# CAR 16:1;OH

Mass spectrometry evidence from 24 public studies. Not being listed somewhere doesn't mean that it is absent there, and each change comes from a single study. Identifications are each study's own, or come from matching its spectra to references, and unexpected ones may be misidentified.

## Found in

- blood plasma (Homo sapiens): 3 studies
- liver (Mus musculus): 3 studies
- blood serum (Homo sapiens): 2 studies
- skeletal muscle (Mus musculus): 2 studies
- blood serum (Bos taurus): 1 study
- larva (Danio rerio): 1 study
- urine (Homo sapiens): 1 study
- fibroblasts (Homo sapiens): 1 study
- melanoma xenograft tumor (Homo sapiens with Mus musculus): 1 study
- induced pluripotent stem cells (Homo sapiens): 1 study
- pluripotent stem cells (Homo sapiens): 1 study
- definitive endoderm (Homo sapiens): 1 study
- anterior foregut endoderm (Homo sapiens): 1 study
- lung progenitor cells (Homo sapiens): 1 study
- left ventricle (Homo sapiens): 1 study
- blood serum (Mus musculus): 1 study
- soft tissue sarcoma (Mus musculus): 1 study
- blood plasma (Mus musculus): 1 study
- intestinal epithelial cells (Mus musculus): 1 study
- heart (Mus musculus): 1 study
- kidney (Mus musculus): 1 study
- lung (Mus musculus): 1 study
- bone marrow-derived macrophages (Mus musculus): 1 study
- blood serum (Oncorhynchus mykiss): 1 study
- blood serum (Rattus norvegicus): 1 study

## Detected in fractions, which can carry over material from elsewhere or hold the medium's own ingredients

- heart interstitial fluid, interstitial fluid (Mus musculus): 1 study
- kidney interstitial fluid, interstitial fluid (Mus musculus): 1 study
- liver interstitial fluid, interstitial fluid (Mus musculus): 1 study

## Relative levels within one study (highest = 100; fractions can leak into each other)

- Mus musculus: heart 100, lung 13, kidney 7, liver 5
- Mus musculus: heart interstitial fluid interstitial fluid 100, liver interstitial fluid interstitial fluid 86, kidney interstitial fluid interstitial fluid 66, lung interstitial fluid interstitial fluid 1

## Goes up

- long-chain triglyceride ketogenic diet vs control diet [plasma of mice bearing WM3311 human melanoma xenografts]: 2.1-fold (n=10)
- long-chain triglyceride ketogenic diet vs control diet [plasma of mice bearing WM47 human melanoma xenografts]: 1.6-fold (n=7)
- Dars2 knockout vs control, both Dars2 fl/fl mice given tamoxifen [intestinal epithelial cells from the proximal small intestine of adult Dars2 fl/fl mice]: 5.8-fold (n=8)
- ndufs2-/- vs wild type [whole 7-day-old zebrafish larvae]: quantified only in ndufs2 mutant (n=3)
- long-chain triglyceride ketogenic diet vs control diet [WM3311 human melanoma xenograft tumors in mice]: 1.6-fold (n=9)
- long-chain triglyceride ketogenic diet vs control diet [WM47 human melanoma xenograft tumors in mice]: 1.6-fold (n=7)
- dnPI3K transgene (homozygous) vs non-transgenic, females [ventricles of approximately 20-week-old female FVB/N mice]: 3.1-fold (n=11)
- dnPI3K transgene (heterozygous) vs non-transgenic, females [ventricles of approximately 20-week-old female FVB/N mice]: 3.4-fold (n=10)
- dnPI3K transgene (heterozygous) vs non-transgenic, males [ventricles of approximately 20-week-old male FVB/N mice]: 4.7-fold (n=10)

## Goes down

- dnPI3K transgene (homozygous) vs non-transgenic, males [atria of approximately 20-week-old male FVB/N mice]: 2.3-fold (n=7)

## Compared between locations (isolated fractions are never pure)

- kidney vs heart [Mus musculus]: 21-fold lower (n=8)
- liver vs heart [Mus musculus]: 24-fold lower (n=8)
- lung vs heart [Mus musculus]: 7.8-fold lower (n=7)
- lung vs heart interstitial fluid [Mus musculus interstitial fluid]: 56-fold lower (n=8)